Rho guanine nucleotide exchange factor 1 (Arhgef1) in Rattus norvegicus

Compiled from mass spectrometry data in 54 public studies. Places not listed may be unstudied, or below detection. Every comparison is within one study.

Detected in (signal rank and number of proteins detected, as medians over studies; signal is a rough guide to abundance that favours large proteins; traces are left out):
  thymus; rank 310 of 3800 (1 study)
  RCS cells; rank 380 of 3400 (1 study)
  NR8383 macrophages; rank 340 of 1300 (1 study)
  NR8383 cells; rank 690 of 3700 (2 studies, 320 to 1000)
  cardiac fibroblasts; rank 700 of 2800 (1 study)
  C6 cells; rank 510 of 1300 (1 study)
  lung; rank 1100 of 5100 (3 studies, 910 to 1300)
  blood; rank 670 of 1400 (1 study)
  bone marrow mesenchymal stromal cells; rank 1700 of 7300 (1 study)
  heart primordium; rank 1700 of 7200 (1 study)
  spleen; rank 1000 of 2600 (1 study)
  astrocytes; rank 1200 of 3700 (1 study)
  cardiomyocytes; rank 1400 of 4200 (2 studies, 1200 to 1600)
  primitive heart tube; rank 1900 of 7100 (1 study)
  INS-1 832/13 cells; rank 1300 of 3200 (1 study)
  INS-1E cells; rank 1900 of 6300 (2 studies, 1300 to 2400)
  PC12 cells; rank 1400 of 3600 (3 studies, 670 to 1600)
  INS-1 cells; rank 1700 of 5000 (1 study)
  neurointermediate lobe of pituitary; rank 2100 of 7400 (2 studies, 1500 to 2700)
  spinal cord; rank 2000 of 6200 (3 studies, 1500 to 3000)
  cultured neuronal cells; rank 2200 of 6300 (1 study)
  left atrium; rank 2100 of 5600 (1 study)
  heart left ventricle; rank 1700 of 3600 (2 studies, 1400 to 1900)
  right atrium; rank 2200 of 5700 (1 study)
  lateral septum; rank 1800 of 3800 (1 study)
  liver; rank 1900 of 4300 (4 studies, 1500 to 2800)
  prostate; rank 1900 of 3900 (1 study)
  left ventricle; rank 2300 of 5400 (1 study)
  kidney; rank 2700 of 7300 (3 studies, 2400 to 4200)
  right ventricle; rank 2400 of 5300 (1 study)
  ovary; rank 1600 of 2400 (1 study)
  submandibular gland; rank 2300 of 4700 (1 study)
  glomerulus; rank 2700 of 6200 (1 study)
  oligodendrocyte precursor cells; rank 2100 of 3400 (1 study)
  skeletal muscle; rank 2200 of 3400 (1 study)
  heart; rank 2700 of 5500 (4 studies, 2200 to 3300)
  frontal cortex; rank 2800 of 5800 (2 studies, 2600 to 3100)
  atrial cardiomyocytes; rank 2500 of 4400 (1 study)
  trigeminal ganglion; rank 2800 of 4800 (1 study)
  testis; rank 3200 of 5600 (1 study)
  kidney tubules; rank 3500 of 5900 (1 study)
  cerebellar white matter; rank 3400 of 4900 (1 study)
  hippocampus; rank 4700 of 8500 (2 studies, 3900 to 5400)

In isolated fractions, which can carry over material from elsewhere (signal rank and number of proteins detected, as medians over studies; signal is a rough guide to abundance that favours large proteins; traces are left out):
  INS-1E cells, cytoplasm; rank 1300 of 6800 (1 study)
  L6 myoblasts, membranes; rank 1300 of 6200 (1 study)

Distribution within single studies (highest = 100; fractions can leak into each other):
  lung 100, kidney 33, skeletal muscle 32, testis 22
  fractions of INS-1E cells: cytoplasm 100, whole 36, nucleus 8, membranes 3

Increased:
  Tbx18 transduction vs GFP transduction — neonatal rat ventricular myocytes in culture — 1.4x (n=5)

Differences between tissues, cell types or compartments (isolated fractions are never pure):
  cardiac fibroblasts vs cardiomyocytes — Rattus norvegicus — 2.1x higher (n=3)
  cytoplasm vs total lysate — Rattus norvegicus INS-1E cells — 2x higher (n=3)
  membrane fraction vs total lysate — Rattus norvegicus INS-1E cells — 13x lower (n=3)
  nucleus vs total lysate — Rattus norvegicus INS-1E cells — 4.2x lower (n=3)
  kidney vs lung — Rattus norvegicus — 4.7x lower (n=8, technical repeats)
  lung vs kidney — Rattus norvegicus — 2.8x higher (n=4)

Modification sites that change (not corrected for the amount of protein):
  S301 phosphorylation (Q9Z1I6): DNP vs untreated — differentiated rat L6 myotubes — 2.9x higher (n=4)
  S301 phosphorylation (Q9Z1I6): hyperosmotic stress vs untreated — differentiated rat L6 myotubes — 8.1x higher (n=3)